Tc00.1047053508387.20 – Purine nucleoside phosphorylase, Trypanosoma cruzi [Q4DQ97]

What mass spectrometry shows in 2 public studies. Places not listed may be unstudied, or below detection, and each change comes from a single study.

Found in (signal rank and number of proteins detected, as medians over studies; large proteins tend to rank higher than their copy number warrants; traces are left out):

epimastigotes [#450 of 7500 (1 study)]
cultured cells [#330 of 1900 (1 study)]
cultured cells [#430 of 1900 (1 study)]
trypomastigotes [#1200 of 3400 (1 study)]
amastigotes [#2200 of 4700 (1 study)]

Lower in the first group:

Trypanosoma cruzi CL Brener parasites; amastigote vs epimastigote stage: 7.9× (n=8)